Vitis vinifera VIT_13s0067g01290, Clathrin heavy chain

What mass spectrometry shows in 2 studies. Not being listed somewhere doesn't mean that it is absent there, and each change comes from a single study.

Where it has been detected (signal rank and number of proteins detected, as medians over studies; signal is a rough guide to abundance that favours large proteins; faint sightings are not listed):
leaf (Vitis vinifera with Grapevine red blotch virus) [rank 920 of 2400 (1 study)]
leaf [rank 970 of 2300 (1 study)]
berry skin (Vitis vinifera with Vitis berlandieri with Vitis riparia) [rank 660 of 1000 (1 study)]
young leaf (Vitis vinifera with Grapevine red blotch virus) [rank 1100 of 2400 (1 study)]
young leaf [rank 1100 of 2400 (1 study)]